RNase-resistant FUS interactors in wild-type human induced pluripotent stem cells

FUS is an RNA-binding protein, so many proteins co-purify with it only because they share bound RNA. Here lysates of wild-type human iPSCs were treated with RNase before immunoprecipitation with an anti-FUS antibody, which leaves mainly RNA-independent associations. The comparison is against an anti-Flag background pull-down done on the same RNase-treated lysate.

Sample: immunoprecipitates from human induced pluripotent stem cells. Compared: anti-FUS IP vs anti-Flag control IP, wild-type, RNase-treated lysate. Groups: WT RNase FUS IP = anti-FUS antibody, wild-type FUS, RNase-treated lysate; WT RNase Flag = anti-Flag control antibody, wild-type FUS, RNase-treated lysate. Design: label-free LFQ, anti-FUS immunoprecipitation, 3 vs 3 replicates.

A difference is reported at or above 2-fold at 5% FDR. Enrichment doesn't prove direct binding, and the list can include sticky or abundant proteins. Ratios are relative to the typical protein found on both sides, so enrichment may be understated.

Of 553 proteins compared, 25 were enriched.

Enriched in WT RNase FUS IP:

| gene | name | factor | same direction in | q |
| --- | --- | --- | --- | --- |
| FUS | RNA-binding protein FUS | 33-fold | 3/3 | 0.05 |

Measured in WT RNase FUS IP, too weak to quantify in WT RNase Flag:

| gene | name | replicates detected |
| --- | --- | --- |
| QARS1 | Glutamine--tRNA ligase | 3/3 |
| YWHAE | 14-3-3 protein epsilon | 3/3 |
| CBX1 | Chromobox protein homolog 1 | 3/3 |
| RPS29 | Small ribosomal subunit protein uS14 | 3/3 |
| SF3B5 | Splicing factor 3B subunit 5 | 3/3 |
| CAPZA2 | F-actin-capping protein subunit alpha-2 | 3/3 |
| PPIA | Peptidyl-prolyl cis-trans isomerase A | 3/3 |
| PBRM1 | Protein polybromo-1 | 3/3 |
| RIOK1 | Serine/threonine-protein kinase RIO1 | 3/3 |
| FEN1 | Flap endonuclease 1 | 3/3 |
| SNRNP27 | U4/U6.U5 small nuclear ribonucleoprotein 27 kDa protein | 3/3 |
| SNRPD1 | Small nuclear ribonucleoprotein Sm D1 | 3/3 |
| PTBP1 | Polypyrimidine tract-binding protein 1 | 3/3 |
| KHSRP | Far upstream element-binding protein 2 | 3/3 |
| NPEPPS | Puromycin-sensitive aminopeptidase | 3/3 |
| ACTR2 | Actin-related protein 2 | 3/3 |
| PSMC6 | 26S proteasome regulatory subunit 10B | 3/3 |
| SRM | Spermidine synthase | 3/3 |
| KIF5C | Kinesin heavy chain isoform 5C | 3/3 |
| RBM12B | RNA-binding protein 12B | 3/3 |
| COPG1 | Coatomer subunit gamma-1 | 3/3 |
| EPPK1 | Epiplakin | 3/3 |
| RBM34 | RNA-binding protein 34 | 3/3 |
| DHX30 | ATP-dependent RNA helicase DHX30 | 3/3 |

FUS itself is the dominant enriched protein. The remaining partners are a mixed set that includes spliceosomal proteins (SF3B5, SNRPD1, SNRNP27) and chromatin-associated proteins such as CBX1 and PBRM1.